Chlorocebus sabaeus ELP4 – Elongator acetyltransferase complex subunit 4 [A0A0D9QYX6]

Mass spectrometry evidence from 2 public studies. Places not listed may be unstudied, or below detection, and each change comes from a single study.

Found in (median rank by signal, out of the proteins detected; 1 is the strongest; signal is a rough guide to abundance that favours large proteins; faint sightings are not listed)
  Vero E6 cells | no. 2300 of 6100 (1 study)
  Vero E6 cells (Chlorocebus sabaeus with Severe acute respiratory syndrome coronavirus 2) | no. 2500 of 6100 (1 study)
  COS-7 cells | no. 4000 of 7900 (1 study)